# Macaca fascicularis Isocitrate dehydrogenase [NAD] subunit gamma, mitochondrial (IDH3G)

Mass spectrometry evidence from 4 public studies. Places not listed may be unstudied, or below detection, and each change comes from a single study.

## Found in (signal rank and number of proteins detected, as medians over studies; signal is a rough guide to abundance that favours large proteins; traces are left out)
cerebral cortex	#480 of 5300 (1 study)
sperm	#380 of 1500 (1 study)
spinal cord	#860 of 5200 (1 study)
liver	#2600 of 4300 (1 study)

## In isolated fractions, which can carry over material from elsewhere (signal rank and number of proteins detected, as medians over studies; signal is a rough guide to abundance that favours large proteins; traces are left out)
cerebral cortex, synaptosomes	#370 of 7900 (1 study)